Drosophila melanogaster Probable methylmalonate-semialdehyde/malonate-semialdehyde dehydrogenase [acylating], mitochondrial (CG17896) [Q7KW39]

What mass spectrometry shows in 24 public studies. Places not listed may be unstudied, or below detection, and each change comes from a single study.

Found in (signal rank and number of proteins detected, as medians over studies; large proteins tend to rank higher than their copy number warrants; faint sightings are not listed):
* prepupa  rank 140 of 6900 (1 study)
* larva  rank 130 of 5100 (2 studies, 130 to 140)
* midgut  rank 85 of 1400 (3 studies, 79 to 240)
* trachea  rank 150 of 700 (1 study)
* head  rank 390 of 4600 (4 studies, 190 to 520)
* S2R+ cells  rank 490 of 4200 (1 study)
* testis  rank 580 of 5700 (1 study)
* whole body  rank 480 of 3100 (3 studies, 270 to 530)
* S2 cells (Drosophila melanogaster with Cricket paralysis virus)  rank 360 of 1400 (1 study)
* S2 cells  rank 400 of 1400 (1 study)
* flight muscle  rank 520 of 2200 (1 study)
* male accessory gland  rank 720 of 1500 (1 study)
* embryo  rank 790 of 1600 (1 study)
* female reproductive tract  rank 980 of 1700 (1 study)
* preblastoderm embryo extract  rank 1300 of 2500 (1 study)

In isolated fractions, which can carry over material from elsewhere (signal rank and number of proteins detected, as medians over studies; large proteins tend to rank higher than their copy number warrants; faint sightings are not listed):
* L2-4 cells, membranes  rank 280 of 3900 (1 study)
* brain, mitochondria  rank 230 of 2000 (1 study)
* L2-4 cells, soluble nuclear extract  rank 390 of 3800 (1 study)
* L2-4 cells, chromatin  rank 560 of 3400 (1 study)
* S2 cells, lipid droplets  rank 720 of 4100 (1 study)
* L2-4 cells, cytoplasm  rank 670 of 3300 (1 study)
* L2-4 cells, final pellet  rank 720 of 3300 (1 study)
* Kc167 cells, nucleus  rank 780 of 3600 (1 study)

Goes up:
* P. entomophila infection (6 h) vs uninfected, in dissected guts of adult male Drosophila melanogaster: 2.6× (n=5)
* P. entomophila infection (16 h) vs uninfected, in dissected guts of adult male Drosophila melanogaster: 3× (n=5)
* P. entomophila infection (16 h) vs uninfected, in dissected guts of adult female Drosophila melanogaster: 3× (n=5)

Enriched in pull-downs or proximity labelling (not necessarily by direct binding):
* Golgi Mgat2-TurboID vs cytosolic V5-TurboID labeling, in NeutrAvidin pull-downs of biotinylated proteins from fat body of Drosophila melanogaster larvae 6 h after wing imaginal disc ablation: 9.1× (n=3)
* ER BirA*G3-ER vs cytosolic V5-TurboID labeling, in NeutrAvidin pull-downs of biotinylated proteins from fat body of Drosophila melanogaster larvae 6 h after wing imaginal disc ablation: 11× (n=3)
* Golgi Mgat2-TurboID vs cytosolic V5-TurboID labeling, in NeutrAvidin pull-downs of biotinylated proteins from fat body of Drosophila melanogaster larvae 0 h after wing imaginal disc ablation: 4.3× (n=3)
* ER BirA*G3-ER vs cytosolic V5-TurboID labeling, in NeutrAvidin pull-downs of biotinylated proteins from fat body of Drosophila melanogaster larvae 0 h after wing imaginal disc ablation: 8.2× (n=3)